# Efr3a (Protein EFR3 homolog A) in Mus musculus

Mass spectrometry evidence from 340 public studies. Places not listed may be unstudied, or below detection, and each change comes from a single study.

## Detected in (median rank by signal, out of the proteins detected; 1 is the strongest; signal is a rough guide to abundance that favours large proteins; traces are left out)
sperm	no. 1000 of 4200 (3 studies, 870 to 1500)
adipose tissue	no. 1300 of 6500 (1 study)
fibroblasts	no. 1600 of 7900 (1 study)
gonadal white adipocytes	no. 1500 of 7600 (1 study)
kidney tubules	no. 1600 of 6100 (2 studies, 1400 to 1800)
kidney glomerulus	no. 2000 of 8800 (1 study)
gonadal adipose tissue	no. 1700 of 6400 (1 study)
cardiomyocytes	no. 1600 of 5800 (2 studies, 1400 to 1900)
ML-1 cells	no. 1800 of 7000 (1 study)
hepatocytes	no. 1900 of 7100 (2 studies, 1400 to 2300)
pancreatic cancer cells	no. 1900 of 7100 (1 study)
thalamus	no. 2200 of 8800 (1 study)
subcutaneous adipose tissue	no. 1900 of 6200 (2 studies, 1200 to 2500)
liver endothelial cells	no. 1500 of 4100 (1 study)
glomeruli	no. 2400 of 9700 (1 study)
liver sinusoidal endothelial cells	no. 2000 of 6500 (1 study)
heart left ventricle	no. 1700 of 5100 (2 studies, 1600 to 1900)
visceral adipose tissue	no. 2000 of 6400 (2 studies, 1400 to 2600)
alveolar macrophages	no. 1700 of 4000 (1 study)
bone marrow	no. 2300 of 7600 (2 studies, 2200 to 2500)
T-cell blasts	no. 1700 of 4100 (1 study)
liver-recruited macrophages	no. 1900 of 4600 (1 study)
subcutaneous white adipose tissue	no. 2200 of 6100 (3 studies, 1400 to 3600)
bone marrow inflammatory monocytes	no. 2300 of 6700 (1 study)
B cells	no. 2400 of 6800 (2 studies, 2200 to 2600)
Th17 cells	no. 2200 of 6000 (1 study)
thoracic aorta	no. 2600 of 7900 (1 study)
colon epithelial cells	no. 2500 of 7300 (2 studies, 2400 to 2600)
preosteoclasts	no. 2200 of 5600 (1 study)
activated CD4+ T cells	no. 2100 of 4800 (1 study)
Th2 cells	no. 2700 of 7200 (2 studies, 2200 to 3100)
bone marrow neutrophils	no. 2000 of 4200 (1 study)
podocytes	no. 2300 of 5500 (2 studies, 2300 to 2400)
striatum	no. 2800 of 7800 (3 studies, 2800 to 3300)
glomerulus	no. 2600 of 6200 (4 studies, 1400 to 3900)
activated splenocytes	no. 2300 of 5000 (1 study)
cerebral cortex	no. 2700 of 6800 (7 studies, 2000 to 4600)
aorta	no. 2200 of 4400 (3 studies, 940 to 2700)
dentate gyrus	no. 2300 of 4700 (1 study)
activated B cells	no. 3000 of 7800 (2 studies, 2000 to 3900)
Hoxb8-FL cells	no. 1700 of 2600 (1 study)
reticulocytes	no. 1800 of 2700 (1 study)
tendon	no. 2100 of 3600 (1 study)
lung	no. 2700 of 6300 (13 studies, middle half 1800 to 2900)
bone marrow-derived dendritic cells	no. 1700 of 2600 (1 study)
left ventricle	no. 2400 of 4800 (3 studies, 2200 to 2800)
kidney	no. 2600 of 5800 (16 studies, middle half 2400 to 3000)
stomach	no. 3000 of 7400 (2 studies, 2400 to 3500)
natural killer cells	no. 2400 of 4600 (1 study)
large intestine	no. 3000 of 7300 (1 study)
frontal cortex	no. 2600 of 5400 (2 studies, 2400 to 2800)
testis	no. 3100 of 7200 (5 studies, 2500 to 3600)
brown adipose tissue	no. 2500 of 4700 (7 studies, 1400 to 4000)
macrophages	no. 2700 of 5500 (2 studies, 2600 to 2800)
mesangial cells	no. 2100 of 3500 (1 study)
hippocampus	no. 2600 of 5300 (24 studies, middle half 2300 to 3200)
splenic red pulp macrophages	no. 2900 of 6400 (1 study)
right ventricle	no. 2500 of 4800 (2 studies, 2300 to 2700)
CD4+ T cells	no. 3100 of 7100 (5 studies, 2800 to 4700)
lung fibroblasts	no. 3100 of 7100 (1 study)
neural retina	no. 2900 of 6200 (2 studies, 2300 to 3500)
spleen B cells	no. 2800 of 5900 (2 studies)
cytotoxic T cells	no. 3000 of 6600 (5 studies, 2600 to 4000)
heart	no. 2500 of 4500 (19 studies, middle half 2100 to 2800)
dorsal root ganglion	no. 3300 of 7900 (3 studies, 2800 to 4500)
retina	no. 2700 of 5400 (6 studies, 1600 to 3000)
diaphragm	no. 2900 of 6100 (1 study)
γδT17 cells	no. 2900 of 6100 (1 study)
C2C12 cells	no. 3200 of 7200 (1 study)
prefrontal cortex	no. 3000 of 6300 (2 studies, 2600 to 3400)
bone marrow-derived macrophages	no. 3000 of 6200 (7 studies, 900 to 3900)
spleen	no. 3300 of 7500 (9 studies, middle half 2300 to 4000)
small intestine	no. 2800 of 5200 (1 study)
hepatoma cells	no. 3600 of 8600 (1 study)
submandibular gland	no. 2400 of 3900 (1 study)
colon epithelium (Mus musculus with Citrobacter rodentium)	no. 3100 of 6300 (1 study)
brain	no. 3100 of 6100 (23 studies, middle half 2600 to 3300)
circle of Willis	no. 2500 of 4000 (1 study)
liver	no. 3000 of 5700 (46 studies, middle half 2400 to 3500)
sublingual gland	no. 2500 of 3900 (1 study)
peritoneal macrophages	no. 3300 of 6800 (1 study)
cerebellum	no. 3300 of 6600 (5 studies, 2400 to 4400)
epididymal white adipose tissue	no. 3000 of 5500 (4 studies, 1900 to 3200)
AML cells	no. 3100 of 5600 (1 study)
lung neutrophils	no. 2700 of 4200 (1 study)
sciatic nerve	no. 3500 of 7000 (3 studies, 3400 to 4000)
intestinal epithelial cells	no. 3600 of 7300 (1 study)
ovary	no. 3500 of 6900 (2 studies, 2600 to 4400)
LLC cells	no. 3100 of 5500 (1 study)
naive CD8+ T cells	no. 2800 of 4300 (1 study)
brain endothelial cells	no. 3400 of 6400 (2 studies)
bEnd.3 cells	no. 3100 of 5300 (2 studies, 2900 to 3400)
Hepa 1-6 cells	no. 3800 of 7800 (1 study)
cortex	no. 3500 of 6700 (1 study)
skin fibroblasts	no. 3200 of 5400 (1 study)
mIMCD3 cells	no. 3200 of 5400 (1 study)
thymus	no. 3900 of 7900 (2 studies, 3000 to 4700)
Ba/F3 cells	no. 3200 of 5300 (2 studies, 3000 to 3400)
E0771 cells	no. 3400 of 6000 (1 study)
spermatocytes	no. 3700 of 7000 (1 study)
blood progenitor cells	no. 4000 of 8300 (1 study)
pancreatic islets	no. 4100 of 8400 (3 studies, 3100 to 5600)
Paneth cells (Mus musculus with Salmonella enterica)	no. 3000 of 4600 (1 study)
round spermatids	no. 3700 of 7000 (1 study)
pericytes	no. 3200 of 5000 (1 study)
pancreas	no. 3900 of 7400 (2 studies, 3700 to 4100)
paw skin	no. 3800 of 6900 (2 studies, 3600 to 4000)
RAW264.7 cells	no. 3600 of 6200 (1 study)
distal colon	no. 3600 of 6000 (1 study)
cultured microglia	no. 3900 of 7000 (1 study)
Paneth cells	no. 3100 of 4600 (1 study)
tenocytes	no. 3700 of 6200 (1 study)
lung tumor	no. 3500 of 5500 (1 study)
lymph node T cells	no. 3900 of 7000 (1 study)
embryonic fibroblasts	no. 3800 of 6700 (9 studies, middle half 3100 to 4100)
peritoneal exudate cells	no. 3200 of 4700 (1 study)
hypothalamus	no. 3900 of 6700 (4 studies, 3100 to 4200)
LM3 cells	no. 3700 of 5800 (1 study)
ileum	no. 3800 of 6100 (1 study)
MutuDC cells	no. 3900 of 6400 (1 study)
spinal cord macrophages	no. 4400 of 8400 (1 study)
CD8+ T cells	no. 4000 of 6800 (9 studies, middle half 3500 to 4500)
T cells	no. 4200 of 7400 (1 study)
proximal colon	no. 3800 of 5900 (1 study)
mast cells	no. 4100 of 6600 (1 study)
J774A.1 cells	no. 3900 of 5900 (1 study)
B16-F10 cells	no. 4300 of 7400 (1 study)
colon	no. 4700 of 8800 (3 studies, 4200 to 5300)
hippocampal neurons	no. 4700 of 8000 (1 study)
hematopoietic progenitor cells	no. 4200 of 6600 (1 study)
BV-2 cells	no. 4700 of 8100 (1 study)
NIH-3T3 cells	no. 4400 of 6800 (2 studies, 4300 to 4400)
intestine	no. 4800 of 8000 (1 study)
pelvis	no. 4200 of 6100 (1 study)
IMG microglial cells	no. 4900 of 8100 (1 study)
embryonic stem cells	no. 4700 of 7200 (6 studies, 2800 to 4900)
microglia	no. 4900 of 7400 (3 studies, 3600 to 6800)
primary neurons	no. 5900 of 9200 (1 study)
cortical neurons	no. 5800 of 8600 (1 study)
mammary xenograft tumor (Homo sapiens with Mus musculus)	no. 5600 of 8100 (1 study)

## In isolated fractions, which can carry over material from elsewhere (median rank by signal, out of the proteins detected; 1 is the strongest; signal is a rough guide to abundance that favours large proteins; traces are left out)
T-cell blasts, T-cell immunological synaptosomes	no. 190 of 3300 (1 study)
T-cell blasts, exosomes	no. 220 of 3100 (1 study)
dermal microvascular endothelial cells, extracellular vesicles	no. 250 of 3300 (1 study)
M1 myeloid leukemia cells, cell surface	no. 140 of 990 (1 study)
E0771 LM2 cells, plasma membrane	no. 300 of 3300 (1 study)
splenic dendritic cells, plasma membrane	no. 260 of 1400 (1 study)
kidney, integral membranes	no. 400 of 1700 (1 study)
lung, integral membranes	no. 550 of 2200 (1 study)
bone marrow-derived macrophages, phagosomes	no. 600 of 2100 (1 study)
spleen, integral membranes	no. 650 of 2200 (1 study)
brain, membranes	no. 890 of 4000 (2 studies, 780 to 1000)
bone marrow, cytoplasm	no. 1300 of 8000 (1 study)
cerebral cortex, synaptoneurosomes	no. 1600 of 8600 (1 study)
C2C12 cells, nucleus	no. 1300 of 5800 (1 study)
hippocampus, synaptosomes	no. 1700 of 8100 (1 study)
retina, membranes	no. 1200 of 4200 (1 study)
bone marrow, membranes	no. 1800 of 8500 (1 study)
cerebral cortex, synaptosomes	no. 2000 of 8100 (1 study)

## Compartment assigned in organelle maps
plasma membrane	liver, E14TG2a cells

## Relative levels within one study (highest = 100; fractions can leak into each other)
gonadal adipose tissue 100, lung 98, spleen 85, subcutaneous white adipose tissue 69, down to liver 35
dorsal spinal cord 100, dorsal root ganglion 76, sciatic nerve 51, paw skin 37
fractions of 4T1 cells: small extracellular vesicles 100, blebbisomes 57, large extracellular vesicles 46, motile vesicles 44, down to 2800 g pellet 16

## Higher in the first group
MYCi361 vs untreated, both activated — primary B cells from mouse lymph nodes — 1.6-fold (n=3)
4 weeks vs 1 week of age — brain of C57BL/6J mice — 2.5-fold (n=9)
day 4 neutrophils vs day 0 progenitors, control cells — neutrophils differentiated from mouse Hoxb8 cells for 4 days vs mouse Hoxb8 cell-derived progenitors, before differentiation — 2.1-fold (n=3)
Foxn1 overexpression vs GFP control, both in hypoxia — cultured mouse keratinocytes co-cultured with dermal fibroblasts — 1.5-fold
4 weeks vs 1 week of age — kidney of C57BL/6J mice — 1.7-fold (n=10)
p62 T352A knock-in vs p62 wild type, both with hepatocyte Atg7 knockout — cytoplasmic fraction of livers from 3-month-old C57BL/6 mice — 2.9-fold
day 21 vs day 7 of osteogenic differentiation — matrix vesicles isolated from extracellular matrix of MC3T3-E1 mouse osteoblast cultures — 1.5-fold (n=3)
round spermatids vs late diplotene spermatocytes — sorted male germ cells from mouse testis — 1.7-fold (n=3)
zygotene vs leptotene spermatocytes — sorted male germ cells from mouse testis — 1.6-fold (n=3)

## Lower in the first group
LPS + IL-4 stimulation vs naive — primary B cells from mouse lymph nodes, activated in culture — 1.9-fold (n=3)
activated vs naive — primary B cells from mouse lymph nodes — 18-fold (n=3)
LPS and IL-4 (24 h) vs naive — CD19+ B cells sorted from lymph nodes of adult C57BL/6 mice — 8.7-fold (n=3)
anti-CD40 (40 h) vs naive — B cells purified from lymph nodes of adult C57BL/6 mice — 6.1-fold (n=3)
anti-CD40 + IL-4 (40 h) vs naive — B cells purified from lymph nodes of adult C57BL/6 mice — 9-fold (n=3)
anti-IgM (40 h) vs naive — B cells purified from lymph nodes of adult C57BL/6 mice — 7.1-fold (n=3)
anti-IgM + anti-CD40 (40 h) vs naive — B cells purified from lymph nodes of adult C57BL/6 mice — 8.3-fold (n=3); this study has 2 more such comparisons
Usp30 knockout vs wild type, both restimulated with anti-CD3 for 4.5 h plus cycloheximide — in vitro activated cytotoxic T lymphocytes from mouse, maintained in IL-2 — 1.7-fold (n=4)
day 3 vs day 0 of reprogramming, wild-type — mouse embryonic fibroblasts and early iPSC colonies during reprogramming with Yamanaka factors — 1.8-fold (n=3)
48 h vs 0 h — mouse embryonic stem cell-derived gastruloids — quantified only in 0 h (n=3)
medium from Atg7 knockout adipocytes vs medium from wild type adipocytes, both on high-fat diet — medium conditioned for 24 h by gonadal white adipose tissue adipocytes from high-fat-diet-fed mice — 2.1-fold (n=4)
heterozygous Chchd10 mutant knock-in vs wild type — heart tissue of mice — 1.4-fold (n=4)
LPS (24 h) vs untreated, in wild type cells — immortalized adult-derived mouse microglial (IMG) cells — 1.5-fold (n=3)
LPS (24 h) vs untreated, in MARCKS knockout cells — immortalized mouse macrophages with CRISPR MARCKS knockout — 3.8-fold (n=3)
DEN-induced tumor vs saline-treated liver — mitochondria isolated from liver of adult C3H/HeJ mice — 1.7-fold (n=8)
CCl4 vs olive oil control — liver of male C57BL/6 mice — 1.3-fold (n=3)
hepatocyte Tsc1 knockout with RagA GTP vs wild type — livers of adult female mice after 24 h fasting — 1.6-fold (n=4)
hepatocyte-specific Atg7 knockout vs control — cytoplasmic fraction of livers from 3-month-old C57BL/6 mice — 2.8-fold
APP NL-G-F knock-in vs wild type, 12 months old — CD11b-positive microglia isolated from cerebrum of mice — 1.6-fold (n=3)
heat stress vs control — mouse RAW264.7 macrophage cells — 1.6-fold (n=3)

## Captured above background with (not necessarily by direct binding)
FZD4-BioID pull-down vs GFP-BioID pull-down — streptavidin pull-downs of V5-FZD4-BioID from mouse bEnd.3 brain endothelial cells vs streptavidin pull-downs of GFP-BioID from mouse bEnd.3 brain endothelial cells — 10-fold (n=2)
hydroxylamine-treated vs no-hydroxylamine control, untreated cells — acyl-biotin exchange pull-downs from immortalized mouse bone marrow-derived macrophages — quantified only in untreated HA+ (n=3)
hydroxylamine-treated vs no-hydroxylamine control, LPS-stimulated cells — acyl-biotin exchange pull-downs from immortalized mouse bone marrow-derived macrophages — quantified only in LPS HA+ (n=3)
CLOCK pull-down vs IgG control, ZT4 — chromatin immunoprecipitates from formaldehyde-crosslinked kidney of C57BL/6N mice — quantified only in CLOCK ZT4 (n=4)
PSD-targeted TurboID vs no TurboID — streptavidin pull-downs from somatosensory cortex of Sim1-Cre mice (layer 5 PT neurons) — quantified only in Sim1 PSD (n=2)

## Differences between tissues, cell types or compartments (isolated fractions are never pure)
MoVes vs small EVs — extracellular vesicles from mouse 4T1 breast cancer cells — 2.1-fold lower (n=3)
isolated brain endothelial cells vs full brain tissue — Mus musculus — 2-fold lower (n=4)
podocytes vs endothelial cells — Mus musculus — 1.6-fold higher (n=5)
TIS vs parental cell lysate — Mus musculus T-cell blasts — 42-fold higher (n=3)
exosomes vs parental cell lysate — Mus musculus T-cell blasts — 48-fold higher (n=3)
TIS vs parental cell lysate — Mus musculus T-cell blasts — 43-fold higher (n=3)
exosomes vs parental cell lysate — Mus musculus T-cell blasts — 22-fold higher (n=3)

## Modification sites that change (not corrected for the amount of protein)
K369 ubiquitination (K-GG remnant) (Q8BG67): high-fat diet-induced obesity vs lean chow diet — epididymal white adipose tissue of male C57BL/6J mice — 2.4-fold higher (n=3)
S220 phosphorylation (Q8BG67): BCNU and auranofin (2 h) vs untreated, both stimulated with insulin — 3T3-L1 adipocytes differentiated in culture from fibroblasts — 2.3-fold higher (n=4)
S220 phosphorylation (Q8BG67): insulin (100 nM, 10 min) vs no insulin, in control cells — mouse 3T3-L1 adipocytes differentiated in culture — 9-fold higher (n=6)
S220 phosphorylation (Q8BG67): EPO vs untreated, wild-type JAK2 — mouse Ba/F3 pro-B cells expressing JAK2 — 1.7-fold higher (n=4)
S220 phosphorylation (Q8BG67): ruxolitinib and EPO vs EPO alone, wild-type JAK2 — mouse Ba/F3 pro-B cells expressing JAK2 — 1.9-fold lower (n=4)
S220 phosphorylation (Q8BG67): HBSS starvation (1 h) vs fed DMEM, in ULK1-re-expressing cells — ULK1/ULK2 double knockout mouse embryonic fibroblasts — 1.8-fold lower (n=5)
S222 phosphorylation (Q8BG67): insulin (100 nM, 10 min) vs no insulin, in MPQ-treated cells — mouse 3T3-L1 adipocytes differentiated in culture — 10-fold higher (n=4)
S360 phosphorylation (Q8BG67): JAK2 V617F vs wild-type JAK2, both untreated — mouse Ba/F3 pro-B cells expressing JAK2 — 1.8-fold lower (n=4)
S360 phosphorylation (Q8BG67): EPO vs untreated, wild-type JAK2 — mouse Ba/F3 pro-B cells expressing JAK2 — 2.2-fold lower (n=4)
S360 phosphorylation (Q8BG67): quizartinib (24 h) vs untreated — mouse Ba/F3 cells expressing FLT3-ITD with the insertion in the juxtamembrane domain — 1.9-fold higher (n=4)
S360 phosphorylation (Q8BG67): HBSS starvation (1 h) vs fed DMEM, in ULK1-re-expressing cells — ULK1/ULK2 double knockout mouse embryonic fibroblasts — 2.5-fold higher (n=5)
S360 phosphorylation (Q8BG67): 5 min of epiblast-like cell induction vs untreated — mouse embryonic stem cells (E14TG2a) differentiated towards epiblast-like cells — 4-fold lower (n=4)
S360 phosphorylation (Q8BG67): 1 h of epiblast-like cell induction vs untreated — mouse embryonic stem cells (E14TG2a) differentiated towards epiblast-like cells — 4.7-fold lower (n=4)
S360 phosphorylation (Q8BG67): 72 h of epiblast-like cell induction vs untreated — mouse embryonic stem cells (E14TG2a) differentiated towards epiblast-like cells — 2.7-fold lower (n=4)
S360 and/or S363 phosphorylation (Q8BG67): chronic insulin vs untreated, both insulin-stimulated — mouse 3T3-L1 adipocytes differentiated in culture — 1.7-fold lower (n=4)
S363 phosphorylation (Q8BG67): EPO vs untreated, wild-type JAK2 — mouse Ba/F3 pro-B cells expressing JAK2 — 2.3-fold lower (n=4)
S363 phosphorylation (Q8BG67): quizartinib (24 h) vs untreated — mouse Ba/F3 cells expressing FLT3-ITD with the insertion in the juxtamembrane domain — 1.8-fold higher (n=4)
S692 phosphorylation (Q8BG67): chronic insulin vs untreated, both insulin-stimulated — mouse 3T3-L1 adipocytes differentiated in culture — 1.7-fold lower (n=4)
S692 phosphorylation (Q8BG67): JAK2 V617F vs wild-type JAK2, both untreated — mouse Ba/F3 pro-B cells expressing JAK2 — 1.9-fold lower (n=4)
S692 phosphorylation (Q8BG67): EPO vs untreated, wild-type JAK2 — mouse Ba/F3 pro-B cells expressing JAK2 — 1.9-fold lower (n=4)
S692 phosphorylation (Q8BG67): ruxolitinib and EPO vs EPO alone, wild-type JAK2 — mouse Ba/F3 pro-B cells expressing JAK2 — 2.1-fold higher (n=4)
S692 phosphorylation (Q8BG67): 4OHT induction of cRAF-ErT2 (2 h) vs non-induced, both with DMSO — Erk1-knockout, Erk2-null mouse embryonic stem cells expressing analogue-sensitive Erk2 Q103A and inducible cRAF-ErT2 — 1.4-fold higher (n=3)
T365 phosphorylation (Q8BG67): chronic insulin vs untreated, both insulin-stimulated — mouse 3T3-L1 adipocytes differentiated in culture — 3.6-fold lower (n=4)